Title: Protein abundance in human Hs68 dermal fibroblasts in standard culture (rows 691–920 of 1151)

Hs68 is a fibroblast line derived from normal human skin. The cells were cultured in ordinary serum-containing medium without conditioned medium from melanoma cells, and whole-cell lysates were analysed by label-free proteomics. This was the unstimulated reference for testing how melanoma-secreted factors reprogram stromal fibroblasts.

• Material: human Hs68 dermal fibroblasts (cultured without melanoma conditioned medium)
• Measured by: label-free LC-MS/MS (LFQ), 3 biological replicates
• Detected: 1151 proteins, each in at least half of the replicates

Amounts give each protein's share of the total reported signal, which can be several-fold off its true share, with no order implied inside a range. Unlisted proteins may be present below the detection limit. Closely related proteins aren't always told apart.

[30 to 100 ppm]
• Mth938 domain-containing protein (AAMDC) [Q9H7C9]
• ATP-binding cassette sub-family F member 2 (ABCF2) [Q9UG63]
• Costars family protein ABRACL (ABRACL) [Q9P1F3]
• 3-ketoacyl-CoA thiolase, peroxisomal (ACAA1) [P09110]
• Peroxisomal acyl-coenzyme A oxidase 1 (ACOX1) [Q15067]
• Low molecular weight phosphotyrosine protein phosphatase (ACP1) [P24666]
• Proteasomal ubiquitin receptor ADRM1 (ADRM1) [Q16186]
• Aflatoxin B1 aldehyde reductase member 2 (AKR7A2) [O43488]
• Aldehyde dehydrogenase family 16 member A1 (ALDH16A1) [Q8IZ83]
• AP-1 complex subunit beta-1 (AP1B1) [Q10567]
• AP-1 complex subunit gamma-1 (AP1G1) [O43747]
• AP-1 complex subunit mu-1 (AP1M1) [Q9BXS5]
• AP-2 complex subunit alpha-2 (AP2A2) [O94973]
• AP-2 complex subunit mu (AP2M1) [Q96CW1]
• Acylamino-acid-releasing enzyme (APEH) [P13798]
• Coatomer subunit delta (ARCN1) [P48444]
• ADP-ribosylation factor-like protein 3 (ARL3) [P36405]
• Argininosuccinate lyase (ASL) [P04424]
• Asparagine synthetase [glutamine-hydrolyzing] (ASNS) [P08243]
• Aspartyl/asparaginyl beta-hydroxylase (ASPH) [Q12797]
• Atlastin-3 (ATL3) [Q6DD88]
• Sarcoplasmic/endoplasmic reticulum calcium ATPase 2 (ATP2A2) [P16615]
• ATP synthase F(1) complex subunit beta, mitochondrial (ATP5F1B) [P06576]
• V-type proton ATPase subunit D (ATP6V1D) [Q9Y5K8]
• Ataxin-10 (ATXN10) [Q9UBB4]
• BAG family molecular chaperone regulator 2 (BAG2) [O95816]
• Barrier-to-autointegration factor (BANF1) [O75531]
• Dehydrogenase/reductase SDR family member 6 (BDH2) [Q9BUT1]
• Bleomycin hydrolase (BLMH) [Q13867]
• Biliverdin reductase A (BLVRA) [P53004]
• BolA-like protein 2 (BOLA2) [Q9H3K6]
• Mitotic checkpoint protein BUB3 (BUB3) [O43684]
• UPF0696 protein C11orf68 (C11orf68) [Q9H3H3]
• Multifunctional protein CAD (CAD) [P27708]
• Histone-arginine methyltransferase CARM1 (CARM1) [Q86X55]
• CD59 glycoprotein (CD59) [P13987]
• Cell migration-inducing and hyaluronan-binding protein (CEMIP) [Q8WUJ3]
• Carboxymethylenebutenolidase homolog (CMBL) [Q96DG6]
• Protein canopy homolog 2 (CNPY2) [Q9Y2B0]
• CB1 cannabinoid receptor-interacting protein 1 (CNRIP1) [Q96F85]
• Coatomer subunit alpha (COPA) [P53621]
• Coatomer subunit beta' (COPB2) [P35606]
• Oxygen-dependent coproporphyrinogen-III oxidase, mitochondrial (CPOX) [P36551]
• Carboxypeptidase Z (CPZ) [Q66K79]
• Crk-like protein (CRKL) [P46109]
• C-terminal-binding protein 1 (CTBP1) [Q13363]
• Catenin alpha-1 (CTNNA1) [P35221]
• Lysosomal protective protein (CTSA) [P10619]
• Dipeptidyl peptidase 1 (CTSC) [P53634]
• Src substrate cortactin (CTTN) [Q14247]
• Cullin-1 (CUL1) [Q13616]
• CXXC motif containing zinc binding protein (CZIB) [Q9NWV4]
• DNA damage-binding protein 1 (DDB1) [Q16531]
• DnaJ homolog subfamily B member 11 (DNAJB11) [Q9UBS4]
• DnaJ homolog subfamily B member 4 (DNAJB4) [Q9UDY4]
• DnaJ homolog subfamily C member 7 (DNAJC7) [Q99615]
• Desmoplakin (DSP) [P15924]
• D-aminoacyl-tRNA deacylase 1 (DTD1) [Q8TEA8]
• Dual specificity protein phosphatase 3 (DUSP3) [P51452]
• Cytoplasmic dynein 1 light intermediate chain 1 (DYNC1LI1) [Q9Y6G9]
• Dynein light chain 1, cytoplasmic (DYNLL1) [P63167]
• Proteasome adapter and scaffold protein ECM29 (ECPAS) [Q5VYK3]
• Elongation factor 1-alpha 2 (EEF1A2) [Q05639]
• EH domain-containing protein 4 (EHD4) [Q9H223]
• Eukaryotic translation initiation factor 2A (EIF2A) [Q9BY44]
• Translation initiation factor eIF2B subunit alpha (EIF2B1) [Q14232]
• Eukaryotic translation initiation factor 2 subunit 2 (EIF2S2) [P20042]
• Eukaryotic translation initiation factor 2 subunit 3 (EIF2S3/EIF2S3B) [P41091]
• Eukaryotic translation initiation factor 3 subunit B (EIF3B) [P55884]
• Eukaryotic translation initiation factor 3 subunit I (EIF3I) [Q13347]
• Eukaryotic translation initiation factor 4B (EIF4B) [P23588]
• Echinoderm microtubule-associated protein-like 2 (EML2) [O95834]
• Protein enabled homolog (ENAH) [Q8N8S7]
• Endoplasmic reticulum aminopeptidase 1 (ERAP1) [Q9NZ08]
• Fumarylacetoacetase (FAH) [P16930]
• Filamin-binding LIM protein 1 (FBLIM1) [Q8WUP2]
• Peptidyl-prolyl cis-trans isomerase FKBP2 (FKBP2) [P26885]
• Ras GTPase-activating protein-binding protein 1 (G3BP1) [Q13283]
• Glutamate--cysteine ligase regulatory subunit (GCLM) [P48507]
• Beta-galactosidase (GLB1) [P16278]
• Golgi apparatus protein 1 (GLG1) [Q92896]
• Glia maturation factor beta (GMFB) [P60983]
• Glucosamine-6-phosphate deaminase 1 (GNPDA1) [P46926]
• Glucosamine 6-phosphate N-acetyltransferase (GNPNAT1) [Q96EK6]
• N-acetylglucosamine-6-sulfatase (GNS) [P15586]
• Gasdermin-E (GSDME) [O60443]
• Eukaryotic peptide chain release factor GTP-binding subunit ERF3A (GSPT1/GSPT2) [P15170]
• Histone H2A type 1-J (H2AC14/H2AC12/H2AJ/…) [Q99878]
• Histone H4 (H4C1) [P62805]
• Hexokinase-1 (HK1) [P19367]
• Heterogeneous nuclear ribonucleoprotein D-like (HNRNPDL) [O14979]
• Heterogeneous nuclear ribonucleoprotein L (HNRNPL) [P14866]
• Heat shock factor-binding protein 1 (HSBP1) [O75506]
• 60 kDa heat shock protein, mitochondrial (HSPD1) [P10809]
• 10 kDa heat shock protein, mitochondrial (HSPE1) [P61604]
• Serine protease HTRA1 (HTRA1) [Q92743]
• Huntingtin-interacting protein K (HYPK) [Q9NX55]
• Insulin-like growth factor 2 (IGF2) [P01344]
• Insulin-like growth factor-binding protein 4 (IGFBP4) [P22692]
• Inosine triphosphate pyrophosphatase (ITPA) [Q9BY32]
• Lysine--tRNA ligase (KARS1) [Q15046]
• Endoribonuclease LACTB2 (LACTB2) [Q53H82]
• Lysosome-associated membrane glycoprotein 1 (LAMP1) [P11279]
• Protein ERGIC-53 (LMAN1) [P49257]
• Leucine-rich repeat-containing protein 59 (LRRC59) [Q96AG4]
• Leucine-rich repeat flightless-interacting protein 1 (LRRFIP1) [Q32MZ4]
• Microtubule-associated protein 1B (MAP1B) [P46821]
• Dual specificity mitogen-activated protein kinase kinase 2 (MAP2K2) [P36507]
• Dual specificity mitogen-activated protein kinase kinase 3 (MAP2K3) [P46734]
• Mitogen-activated protein kinase 3 (MAPK3) [P27361]
• Muscleblind-like protein 1 (MBNL1/MBNL2) [Q9NR56]
• Multiple coagulation factor deficiency protein 2 (MCFD2) [Q8NI22]
• NADP-dependent malic enzyme (ME1) [P48163]
• MTOR-associated protein MEAK7 (MEAK7) [Q6P9B6]
• Protein MEMO1 (MEMO1) [Q9Y316]
• Methionine aminopeptidase 1 (METAP1) [P53582]
• Lactadherin (MFGE8) [Q08431]
• Methylthioribose-1-phosphate isomerase (MRI1) [Q9BV20]
• Methionine-R-sulfoxide reductase B3 (MSRB3) [Q8IXL7]
• Myosin light chain kinase, smooth muscle (MYLK) [Q15746]
• Myoferlin (MYOF) [Q9NZM1]
• N-alpha-acetyltransferase 50 (NAA50) [Q9GZZ1]
• NEDD8-activating enzyme E1 regulatory subunit (NAE1) [Q13564]
• NAD(P)H-hydrate epimerase (NAXE) [Q8NCW5]
• Neudesin (NENF) [Q9UMX5]
• Glycylpeptide N-tetradecanoyltransferase 1 (NMT1) [P30419]
• NSFL1 cofactor p47 (NSFL1C) [Q9UNZ2]
• Bis(5'-nucleosyl)-tetraphosphatase [asymmetrical] (NUDT2) [P50583]
• Polyadenylate-binding protein 1 (PABPC1) [P11940]
• Polyadenylate-binding protein 4 (PABPC4) [Q13310]
• Platelet-activating factor acetylhydrolase IB subunit alpha1 (PAFAH1B3) [Q15102]
• Alpha-parvin (PARVA) [Q9NVD7]
• Protein PBDC1 (PBDC1) [Q9BVG4]
• Proliferating cell nuclear antigen (PCNA) [P12004]
• Programmed cell death protein 4 (PDCD4) [Q53EL6]
• Programmed cell death protein 6 (PDCD6) [O75340]
• Protein disulfide-isomerase A4 (PDIA4) [P13667]
• Protein disulfide-isomerase A5 (PDIA5) [Q14554]
• Prefoldin subunit 4 (PFDN4) [Q9NQP4]
• Prefoldin subunit 6 (PFDN6) [O15212]
• ATP-dependent 6-phosphofructokinase, muscle type (PFKM) [P08237]
• Peptidyl-prolyl cis-trans isomerase NIMA-interacting 1 (PIN1) [Q13526]
• Phospholipase A-2-activating protein (PLAA) [Q9Y263]
• Phosphomevalonate kinase (PMVK) [Q15126]
• GDP-fucose protein O-fucosyltransferase 1 (POFUT1) [Q9H488]
• GDP-fucose protein O-fucosyltransferase 2 (POFUT2) [Q9Y2G5]
• Protein O-glucosyltransferase 3 (POGLUT3) [Q7Z4H8]
• Peptidyl-prolyl cis-trans isomerase C (PPIC) [P45877]
• Peptidyl-prolyl cis-trans isomerase D (PPID) [Q08752]
• Serine/threonine-protein phosphatase 2A 55 kDa regulatory subunit B alpha isoform (PPP2R2A/PPP2R2D) [P63151]
• cAMP-dependent protein kinase catalytic subunit alpha (PRKACA/PRKACB) [P17612]
• Protein arginine N-methyltransferase 5 (PRMT5) [O14744]
• 26S proteasome non-ATPase regulatory subunit 10 (PSMD10) [O75832]
• 26S proteasome non-ATPase regulatory subunit 12 (PSMD12) [O00232]
• 26S proteasome non-ATPase regulatory subunit 5 (PSMD5) [Q16401]
• Proteasome activator complex subunit 3 (PSME3) [P61289]
• Paraspeckle component 1 (PSPC1) [Q8WXF1]
• Phosphoserine phosphatase (PSPH) [P78330]
• Inactive tyrosine-protein kinase 7 (PTK7) [Q13308]
• Apoptosis-associated speck-like protein containing a CARD (PYCARD) [Q9ULZ3]
• Ras-related protein Rab-14 (RAB14) [P61106]
• Ras-related protein Rab-3B (RAB3B) [P20337]
• Ras-related protein Rab-5C (RAB5C) [P51148]
• Ras-related protein Rap-1b (RAP1B/RAP1BL/RAP1A) [P61224]
• Receptor expression-enhancing protein 5 (REEP5) [Q00765]
• Rho-associated protein kinase 2 (ROCK2) [O75116]
• Replication protein A 70 kDa DNA-binding subunit (RPA1) [P27694]
• Large ribosomal subunit protein uL16 (RPL10) [P27635]
• Large ribosomal subunit protein uL5 (RPL11) [P62913]
• Large ribosomal subunit protein eL14 (RPL14) [P50914]
• Large ribosomal subunit protein uL22 (RPL17) [P18621]
• Large ribosomal subunit protein eL20 (RPL18A) [Q02543]
• Large ribosomal subunit protein eL19 (RPL19) [P84098]
• Large ribosomal subunit protein uL14 (RPL23) [P62829]
• Large ribosomal subunit protein eL24 (RPL24) [P83731]
• Large ribosomal subunit protein uL24 (RPL26) [P61254]
• Large ribosomal subunit protein uL15 (RPL27A) [P46776]
• Large ribosomal subunit protein eL28 (RPL28) [P46779]
• Large ribosomal subunit protein eL38 (RPL38) [P63173]
• Large ribosomal subunit protein uL6 (RPL9) [P32969]
• Large ribosomal subunit protein P2 (RPLP2) [P05387]
• Small ribosomal subunit protein eS10 (RPS10) [P46783]
• Small ribosomal subunit protein uS15 (RPS13) [P62277]
• Small ribosomal subunit protein uS8 (RPS15A) [P62244]
• Small ribosomal subunit protein uS9 (RPS16) [P62249]
• Small ribosomal subunit protein uS13 (RPS18) [P62269]
• Small ribosomal subunit protein uS5 (RPS2) [P15880]
• Small ribosomal subunit protein eS27 (RPS27) [P42677]
• Small ribosomal subunit protein eS4, X isoform (RPS4X) [P62701]
• Small ribosomal subunit protein uS7 (RPS5) [P46782]
• Small ribosomal subunit protein eS6 (RPS6) [P62753]
• Small ribosomal subunit protein eS7 (RPS7) [P62081]
• Small ribosomal subunit protein eS8 (RPS8) [P62241]
• Small ribosomal subunit protein uS4 (RPS9) [P46781]
• Protein S100-A7 (S100A7/S100A7A) [P31151]
• Protein S100-A8 (S100A8) [P05109]
• Vesicle-trafficking protein SEC22b (SEC22B) [O75396]
• Selenoprotein M (SELENOM) [Q8WWX9]
• Small EDRK-rich factor 2 (SERF2) [P84101]
• Plasminogen activator inhibitor 2 (SERPINB2) [P05120]
• Glia-derived nexin (SERPINE2) [P07093]
• Secreted frizzled-related protein 1 (SFRP1) [Q8N474]
• SH3 domain-containing kinase-binding protein 1 (SH3KBP1) [Q96B97]
• Spermine synthase (SMS) [P52788]
• Sorbitol dehydrogenase (SORD) [Q00796]
• Signal recognition particle subunit SRP72 (SRP72) [O76094]
• Signal recognition particle 9 kDa protein (SRP9) [P49458]
• Lupus La protein (SSB) [P05455]
• Surfeit locus protein 4 (SURF4) [O15260]
• Protein TFG (TFG) [Q92734]
• Fructose-2,6-bisphosphatase TIGAR (TIGAR) [Q9NQ88]
• TIP41-like protein (TIPRL) [O75663]
• Triokinase/FMN cyclase (TKFC) [Q3LXA3]
• Transmembrane emp24 domain-containing protein 2 (TMED2) [Q15363]
• Transportin-1 (TNPO1) [Q92973]
• Quinone oxidoreductase PIG3 (TP53I3) [Q53FA7]
• Thiopurine S-methyltransferase (TPMT) [P51580]
• Tripeptidyl-peptidase 2 (TPP2) [P29144]
• E3 ubiquitin/ISG15 ligase TRIM25 (TRIM25) [Q14258]
• Alpha-taxilin (TXLNA) [P40222]
• NEDD8-activating enzyme E1 catalytic subunit (UBA3) [Q8TBC4]
• Ubiquilin-1 (UBQLN1) [Q9UMX0]
• UBX domain-containing protein 1 (UBXN1) [Q04323]
• Vesicle-associated membrane protein 3 (VAMP3) [Q15836]
• Prefoldin subunit 3 (VBP1) [P61758]
• Vacuolar protein sorting-associated protein 26A (VPS26A) [O75436]
• Vacuolar protein sorting-associated protein VTA1 homolog (VTA1) [Q9NP79]
• Methylosome protein WDR77 (WDR77) [Q9BQA1]
• Synaptobrevin homolog YKT6 (YKT6) [O15498]
• Zinc finger protein ZPR1 (ZPR1) [O75312]